Title: PPP3CB – Serine/threonine-protein phosphatase in Equus caballus

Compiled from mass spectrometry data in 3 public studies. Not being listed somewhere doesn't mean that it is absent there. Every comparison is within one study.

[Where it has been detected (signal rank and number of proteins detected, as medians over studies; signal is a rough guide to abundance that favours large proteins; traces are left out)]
- deep digital flexor tendon — #1100 of 3900 (1 study)
- superficial digital flexor tendon — #1300 of 4600 (1 study)
- common digital extensor tendon — #1200 of 3800 (1 study)
- articular cartilage — #1200 of 3000 (1 study)
- right atrium — #2600 of 4800 (1 study)
- right ventricle — #2600 of 4600 (1 study)
- left ventricle — #2700 of 4500 (1 study)
- left atrium — #2900 of 4500 (1 study)